**OsJ_17132 (Cullin family profile domain-containing protein), Oryza sativa [B9FHD6]**

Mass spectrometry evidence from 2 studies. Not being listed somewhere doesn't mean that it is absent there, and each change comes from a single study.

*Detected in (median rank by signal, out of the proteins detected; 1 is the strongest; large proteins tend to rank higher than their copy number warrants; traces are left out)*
seed | #1100 of 6000 (1 study)
leaf | #1800 of 7700 (2 studies, 1400 to 2200)

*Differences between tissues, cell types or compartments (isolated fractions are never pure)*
seed vs leaf [Oryza sativa]: 1.6-fold higher (n=3)